# Protein content of primary human coronary artery smooth muscle cells after 3 days in normal medium (rows 1–201 of 4030)

Primary human coronary artery smooth muscle cells were cultured in normal growth medium and harvested 3 days after switching from their standard growth medium. They served as the non-calcifying reference in a time course in which other cultures were placed in osteogenic medium to model vascular calcification. Proteins were measured with isobaric tandem mass tags after peptide fractionation.

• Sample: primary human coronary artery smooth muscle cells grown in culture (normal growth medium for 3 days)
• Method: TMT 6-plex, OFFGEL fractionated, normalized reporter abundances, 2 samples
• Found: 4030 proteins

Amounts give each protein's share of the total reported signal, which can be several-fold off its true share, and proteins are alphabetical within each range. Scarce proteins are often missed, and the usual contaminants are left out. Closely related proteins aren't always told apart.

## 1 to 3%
{"gene name": "AHNAK", "description": "Neuroblast differentiation-associated protein AHNAK"}
{"gene name": "MYH9", "description": "Myosin, heavy polypeptide 9, non-muscle, isoform CRA_a"}

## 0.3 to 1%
{"symbol": "ACTN4", "name": "Actinin alpha 4 isoform 1"}
{"symbol": "ANXA2", "name": "Annexin"}
{"symbol": "ANXA5", "name": "Annexin A5"}
{"symbol": "CALD1", "name": "Caldesmon"}
{"symbol": "DYNC1H1", "name": "Cytoplasmic dynein 1 heavy chain 1"}
{"symbol": "EEF1A1", "name": "Elongation factor 1-alpha"}
{"symbol": "EEF2", "name": "Elongation factor 2"}
{"symbol": "EL52", "name": "Epididymis luminal secretory protein 52"}
{"symbol": "FLNA", "name": "Filamin A"}
{"symbol": "FLNB", "name": "Filamin-B"}
{"symbol": "FLNC", "name": "Filamin-C"}
{"symbol": "HEL-S-125m", "name": "Epididymis luminal protein 35"}
{"symbol": "HEL-S-269", "name": "Protein disulfide-isomerase"}
{"symbol": "HEL-S-68p", "name": "Phosphoglycerate kinase"}
{"symbol": "HSPA8", "name": "HSPA8 protein"}
{"symbol": "LDHA", "name": "L-lactate dehydrogenase A chain"}
{"symbol": "MAP1B", "name": "Microtubule-associated protein 1B, isoform CRA_b"}
{"symbol": "MAP4", "name": "Microtubule-associated protein"}
{"symbol": "MSN", "name": "Moesin"}
{"symbol": "MYH10", "name": "Myosin-10"}
{"symbol": "MYOF", "name": "Myoferlin"}
{"symbol": "P4HB", "name": "Protein disulfide-isomerase"}
{"symbol": "PLEC", "name": "Plectin"}
{"symbol": "Q2TSD0", "name": "Glyceraldehyde-3-phosphate dehydrogenase"}
{"symbol": "RRBP1", "name": "p180/ribosome receptor"}
{"symbol": "SPTBN1", "name": "Spectrin beta chain"}
{"symbol": "TAGLN", "name": "Transgelin"}
{"symbol": "TLN1", "name": "Talin-1"}
{"symbol": "VCL", "name": "Vinculin"}
{"symbol": "VIM", "name": "Vimentin"}

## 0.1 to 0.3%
{"id": "A0A140VK07", "description": "Testicular secretory protein Li 7"}
{"id": "A0A140VKC9", "description": "Testis tissue sperm-binding protein Li 46a"}
{"id": "A0A1P7ZIM8", "description": "LMO7b"}
{"id": "A8K259", "description": "Serpin H1"}
{"id": "A8K690", "description": "cDNA FLJ76863, highly similar to Homo sapiens stress-induced-phosphoprotein 1 (Hsp70/Hsp90-organizing protein) (STIP1), mRNA"}
{"id": "A8K8U1", "description": "cDNA FLJ77762, highly similar to Homo sapiens cullin-associated and neddylation-dissociated 1 (CAND1), mRNA"}
{"id": "ACTN1", "description": "Actinin, alpha 1, isoform CRA_a"}
{"id": "ACTR2", "description": "Actin-related protein 2"}
{"id": "ADH5", "description": "S-(hydroxymethyl)glutathione dehydrogenase"}
{"id": "AKAP12", "description": "A-kinase anchor protein 12"}
{"id": "AKR1B1", "description": "Aldo-keto reductase family 1 member B1"}
{"id": "AKR1C2", "description": "Aldo-keto reductase family 1 member C2"}
{"id": "ALDH1A3", "description": "Retinaldehyde dehydrogenase 3"}
{"id": "ALDOA", "description": "Fructose-bisphosphate aldolase"}
{"id": "ANXA1", "description": "Annexin A1"}
{"id": "ANXA6", "description": "Annexin"}
{"id": "AP2A1", "description": "AP-2 complex subunit alpha-1"}
{"id": "ATP1A1", "description": "Sodium/potassium-transporting ATPase subunit alpha-1"}
{"id": "ATP2A2", "description": "ATPase Ca++ transporting cardiac muscle slow twitch 2 isoform 1"}
{"id": "ATP5F1A", "description": "ATP synthase F(1) complex subunit alpha, mitochondrial"}
{"id": "B2R761", "description": "cDNA, FLJ93299, highly similar to Homo sapiens sterol carrier protein 2 (SCP2), mRNA"}
{"id": "B4DH02", "description": "cDNA FLJ50510, highly similar to Heat shock 70 kDa protein 4"}
{"id": "B4DLV7", "description": "Rab GDP dissociation inhibitor"}
{"id": "B4DUP2", "description": "UTP--glucose-1-phosphate uridylyltransferase"}
{"id": "B4E299", "description": "cDNA FLJ54574, highly similar to Staphylococcal nuclease domain-containing protein 1"}
{"id": "B7Z2X4", "description": "cDNA FLJ53327, highly similar to Gelsolin"}
{"id": "BCAP31", "description": "B-cell receptor-associated protein 31"}
{"id": "CALU", "description": "Calumenin, isoform CRA_a"}
{"id": "CANX", "description": "Calnexin"}
{"id": "CAP1", "description": "Adenylyl cyclase-associated protein"}
{"id": "CCT3", "description": "T-complex protein 1 subunit gamma"}
{"id": "CCT6A", "description": "Chaperonin containing TCP1, subunit 6A (Zeta 1), isoform CRA_a"}
{"id": "CCT8", "description": "T-complex protein 1 subunit theta"}
{"id": "CFL1", "description": "Cofilin-1"}
{"id": "CKAP4", "description": "Cytoskeleton-associated protein 4, isoform CRA_c"}
{"id": "CLTC", "description": "Clathrin heavy chain"}
{"id": "CNN2", "description": "Calponin"}
{"id": "CNN3", "description": "Calponin-3"}
{"id": "COL1A1", "description": "Collagen alpha-1(I) chain"}
{"id": "COPA", "description": "Coatomer subunit alpha"}
{"id": "COPB1", "description": "Coatomer subunit beta"}
{"id": "COPB2", "description": "Coatomer subunit beta'"}
{"id": "CTNNA1", "description": "Catenin alpha-1"}
{"id": "CTSB", "description": "Cathepsin B, isoform CRA_a"}
{"id": "CTTN", "description": "Src substrate cortactin"}
{"id": "DPP4", "description": "Dipeptidyl peptidase 4"}
{"id": "DPYSL2", "description": "Dihydropyrimidinase-related protein 2"}
{"id": "DRIP4", "description": "Dopamine receptor interacting protein 4"}
{"id": "EEA1", "description": "Early endosome antigen 1"}
{"id": "eIF3a", "description": "Eukaryotic translation initiation factor 3 subunit A"}
{"id": "EIF5B", "description": "Eukaryotic translation initiation factor 5B"}
{"id": "ENO1", "description": "Alpha-enolase"}
{"id": "EPB41L2", "description": "Band 4.1-like protein 2"}
{"id": "EPRS1", "description": "Bifunctional glutamate/proline--tRNA ligase"}
{"id": "ERP70", "description": "Protein disulfide-isomerase A4"}
{"id": "FASN", "description": "Fatty acid synthase"}
{"id": "FKBP10", "description": "Peptidyl-prolyl cis-trans isomerase FKBP10"}
{"id": "FN1", "description": "Fibronectin"}
{"id": "GARS1", "description": "Glycine--tRNA ligase"}
{"id": "GPI", "description": "Glucose-6-phosphate isomerase"}
{"id": "HADHA", "description": "Trifunctional enzyme subunit alpha, mitochondrial"}
{"id": "hCG_1991735", "description": "HCG1991735, isoform CRA_a"}
{"id": "HDLBP", "description": "High density lipoprotein binding protein (Vigilin), isoform CRA_a"}
{"id": "HEL-117", "description": "Ubiquitin carboxyl-terminal hydrolase"}
{"id": "HEL-S-100n", "description": "Chaperonin containing TCP1, subunit 2 (Beta), isoform CRA_b"}
{"id": "HEL-S-271", "description": "ATP synthase subunit beta"}
{"id": "HEL-S-69", "description": "T-complex protein 1 subunit epsilon"}
{"id": "HEL-S-89n", "description": "Epididymis secretory sperm binding protein Li 89n"}
{"id": "HEL-S-99n", "description": "Calreticulin, isoform CRA_b"}
{"id": "HEL32", "description": "Epididymis luminal protein 32"}
{"id": "HEXB", "description": "Beta-hexosaminidase subunit beta"}
{"id": "HIST1H4L", "description": "Histone H4"}
{"id": "HNRNPU", "description": "Heterogeneous nuclear ribonucleoprotein U"}
{"id": "HNRPA3", "description": "Heterogeneous nuclear ribonucleoprotein A3, isoform CRA_a"}
{"id": "HSP90AB1", "description": "Heat shock protein 90kDa alpha (Cytosolic), class B member 1, isoform CRA_a"}
{"id": "HSPA1B", "description": "Heat shock 70 kDa protein 1B"}
{"id": "HSPA9", "description": "Stress-70 protein, mitochondrial"}
{"id": "HSPD1", "description": "Heat shock 60kDa protein 1 (Chaperonin), isoform CRA_a"}
{"id": "HSPE1", "description": "10 kDa heat shock protein, mitochondrial"}
{"id": "HSPH1", "description": "Heat shock 105kDa/110kDa protein 1, isoform CRA_c"}
{"id": "HYOU1", "description": "Hypoxia up-regulated protein 1"}
{"id": "IARS1", "description": "Isoleucine--tRNA ligase, cytoplasmic"}
{"id": "IKBIP", "description": "Inhibitor of nuclear factor kappa-B kinase-interacting protein"}
{"id": "ITGA2", "description": "Integrin alpha-2"}
{"id": "ITGB1", "description": "Integrin beta-1"}
{"id": "KIF5B-ALK", "description": "Tyrosine-protein kinase receptor"}
{"id": "KTN1", "description": "Kinectin 1 (Kinesin receptor), isoform CRA_a"}
{"id": "LASP1", "description": "LIM and SH3 domain protein 1"}
{"id": "LDHB", "description": "L-lactate dehydrogenase B chain"}
{"id": "LGALS1", "description": "Galectin-1"}
{"id": "LRP1", "description": "Prolow-density lipoprotein receptor-related protein 1"}
{"id": "MAP1A", "description": "Microtubule-associated protein 1A"}
{"id": "MDH1", "description": "Malate dehydrogenase, cytoplasmic"}
{"id": "MVP", "description": "Major vault protein isoform A"}
{"id": "MYO1B", "description": "Unconventional myosin-Ib"}
{"id": "NAMPT", "description": "Nicotinamide phosphoribosyltransferase"}
{"id": "NCL", "description": "Nucleolin, isoform CRA_b"}
{"id": "PABPC1", "description": "Polyadenylate-binding protein 1"}
{"id": "PFN1", "description": "Profilin-1"}
{"id": "PLEKHC1", "description": "Pleckstrin homology domain containing, family C (With FERM domain) member 1, isoform CRA_b"}
{"id": "PLS3", "description": "Plastin-3"}
{"id": "PPIA", "description": "Peptidyl-prolyl cis-trans isomerase A"}
{"id": "PPIB", "description": "Peptidyl-prolyl cis-trans isomerase B"}
{"id": "PRDX1", "description": "Peroxiredoxin-1"}
{"id": "PRIC295", "description": "Peroxisome proliferator activated receptor interacting complex protein"}
{"id": "PRKDC", "description": "DNA-dependent protein kinase catalytic subunit"}
{"id": "Q53HV2", "description": "T-complex protein 1 subunit eta"}
{"id": "Q59E93", "description": "Aminopeptidase"}
{"id": "RAB1A", "description": "H.sapiens ras-related Hrab1A protein"}
{"id": "RAB7A", "description": "Ras-related protein Rab-7a"}
{"id": "RAI14", "description": "Ankycorbin"}
{"id": "RPL3", "description": "Large ribosomal subunit protein uL3"}
{"id": "RPL6", "description": "60S ribosomal protein L6"}
{"id": "RPN1", "description": "Dolichyl-diphosphooligosaccharide--protein glycosyltransferase subunit 1"}
{"id": "RPS2", "description": "Small ribosomal subunit protein uS5"}
{"id": "RPS27A", "description": "Epididymis luminal protein 112"}
{"id": "RPS3", "description": "Small ribosomal subunit protein uS3"}
{"id": "RPS3A", "description": "Small ribosomal subunit protein eS1"}
{"id": "RPS7", "description": "Small ribosomal subunit protein eS7"}
{"id": "SEPT11", "description": "Septin-11"}
{"id": "SEPT7", "description": "Septin-7"}
{"id": "SLC25A6", "description": "ADP/ATP translocase 3"}
{"id": "SSB", "description": "Autoantigen La"}
{"id": "STAT1", "description": "Signal transducer and activator of transcription"}
{"id": "TCP1", "description": "T-complex protein 1 subunit alpha"}
{"id": "TGM2", "description": "Protein-glutamine gamma-glutamyltransferase 2"}
{"id": "THBS1", "description": "Thrombospondin 1, isoform CRA_a"}
{"id": "TKT", "description": "Transketolase"}
{"id": "TXN", "description": "Thioredoxin"}
{"id": "TXNDC5", "description": "Thioredoxin domain-containing protein 5"}
{"id": "UGGT1", "description": "UDP-glucose:glycoprotein glucosyltransferase 1"}
{"id": "VCP", "description": "Transitional endoplasmic reticulum ATPase"}
{"id": "VDAC1", "description": "Non-selective voltage-gated ion channel VDAC1"}
{"id": "VDAC2", "description": "Voltage-dependent anion channel 2, isoform CRA_a"}
{"id": "YARS1", "description": "Tyrosine--tRNA ligase, cytoplasmic"}
{"id": "YWHAG", "description": "14-3-3 protein gamma"}
{"id": "YWHAZ", "description": "Epididymis luminal protein 4"}

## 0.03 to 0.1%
{"gene name": "A8K132", "name": "cDNA FLJ75476, highly similar to Homo sapiens glutaminase (GLS), mRNA"}
{"gene name": "AARS1", "name": "Alanine--tRNA ligase, cytoplasmic"}
{"gene name": "AHCY", "name": "Adenosylhomocysteinase"}
{"gene name": "AHNAK2", "name": "Protein AHNAK2"}
{"gene name": "AP2B1", "name": "AP complex subunit beta"}
{"gene name": "B2R6D0", "name": "26S proteasome non-ATPase regulatory subunit 1"}
{"gene name": "B4DS66", "name": "MICOS complex subunit MIC60"}
{"gene name": "CAVIN1", "name": "Caveolae-associated protein 1"}
{"gene name": "CEMIP", "name": "Cell migration-inducing and hyaluronan-binding protein"}
{"gene name": "CLIP1", "name": "CAP-Gly domain-containing linker protein 1"}
{"gene name": "COL6A3", "name": "Collagen, type VI, alpha 3"}
{"gene name": "DCTN1", "name": "Dynactin subunit 1"}
{"gene name": "DDX1", "name": "ATP-dependent RNA helicase DDX1"}
{"gene name": "HADHB", "name": "Trifunctional enzyme subunit beta, mitochondrial"}
{"gene name": "HEL2", "name": "Epididymis luminal protein 2"}
{"gene name": "HNRNPA2B1", "name": "Heterogeneous nuclear ribonucleoproteins A2/B1"}
{"gene name": "ITGAV", "name": "ITGAV protein"}
{"gene name": "LRPPRC", "name": "Leucine-rich PPR-motif containing"}
{"gene name": "LRRC59", "name": "Leucine-rich repeat-containing protein 59"}
{"gene name": "NME1-NME2", "name": "Nucleoside diphosphate kinase"}
{"gene name": "PLOD2", "name": "Procollagen-lysine,2-oxoglutarate 5-dioxygenase 2"}
{"gene name": "RACK1", "name": "Small ribosomal subunit protein RACK1"}
{"gene name": "RAN", "name": "GTP-binding nuclear protein Ran"}
{"gene name": "RARS1", "name": "Arginine--tRNA ligase, cytoplasmic"}
{"gene name": "RPS16", "name": "Small ribosomal subunit protein uS9"}
{"gene name": "RPS4X", "name": "40S ribosomal protein S4"}
{"gene name": "SEPT9", "name": "Septin 9, isoform CRA_a"}
{"gene name": "SEPTIN2", "name": "Septin-2"}
{"gene name": "TALDO1", "name": "Transaldolase"}
{"gene name": "TARS1", "name": "Threonine--tRNA ligase 1, cytoplasmic"}
{"gene name": "TFRC", "name": "Transferrin receptor protein 1"}
{"gene name": "UTRN", "name": "Utrophin"}

Large cytoskeletal and scaffold proteins rank highest, including non-muscle myosins 9 and 10, AHNAK, filamins, talin, plectin and vinculin, along with the smooth muscle markers transgelin and caldesmon. Because the ranking comes from summed reporter signal, very large proteins with many peptides tend to sit higher than their molar amounts would imply. Endoplasmic reticulum folding proteins such as protein disulfide-isomerases and calreticulin are also well represented, consistent with cells that secrete extracellular matrix.